Title: PGM5 protein (PGM5) in Bos taurus

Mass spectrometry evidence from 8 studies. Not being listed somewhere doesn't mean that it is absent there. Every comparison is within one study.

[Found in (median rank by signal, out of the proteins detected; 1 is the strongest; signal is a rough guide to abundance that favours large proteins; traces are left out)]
rumen epithelium	#500 of 3000 (1 study)
arcuate nucleus	#990 of 4300 (1 study)
kidney	#1100 of 5200 (1 study)
submandibular gland	#1000 of 3100 (1 study)
testis	#2000 of 4400 (1 study)
myoblasts	#2900 of 4800 (1 study)

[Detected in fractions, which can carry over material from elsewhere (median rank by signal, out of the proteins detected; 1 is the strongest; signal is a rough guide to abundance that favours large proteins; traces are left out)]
lens cortex, insoluble fraction	#120 of 1200 (1 study)
lens cortex, soluble fraction	#100 of 710 (1 study)
oviduct, decellularized extracellular matrix	#340 of 2500 (1 study)
ovarian medulla, decellularized extracellular matrix	#550 of 2200 (1 study)

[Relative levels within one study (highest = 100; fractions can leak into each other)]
oviduct decellularized extracellular matrix 100, ovarian medulla decellularized extracellular matrix 60, endometrium decellularized extracellular matrix 32, ovarian cortex decellularized extracellular matrix 30

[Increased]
primary bovine myoblast lines derived from skeletal muscle and expanded in culture | conventional differentiation medium vs undifferentiated myoblasts in myoblast medium | 1.6× (n=2)

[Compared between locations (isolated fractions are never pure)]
Bos taurus decellularized extracellular matrix | endometrium vs oviduct | 2.8× lower (n=10)
insoluble fraction of lens cortex fiber cells from bovine lenses | outer cortex region 1 vs outer cortex region 2 | 2.3× lower (n=4)
soluble fraction of lens cortex fiber cells from bovine lenses | outer cortex region 1 vs outer cortex region 2 | 1.6× lower (n=4)
Bos taurus decellularized extracellular matrix | ovarian cortex vs ovarian medulla | 1.9× lower (n=10)